3-Methylsalicylic acid

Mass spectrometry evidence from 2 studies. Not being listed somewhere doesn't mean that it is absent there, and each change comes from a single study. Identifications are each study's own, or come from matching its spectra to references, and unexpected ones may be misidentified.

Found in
- urine (Mus musculus with Citrobacter portucalensis) — 1 study
- urine (Rattus norvegicus) — 1 study

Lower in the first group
- overnight urine of adult Sprague-Dawley rats | high-salt diet (4.0% NaCl) for 14 days vs low-salt diet (0.4% NaCl) | 4.2× (n=5)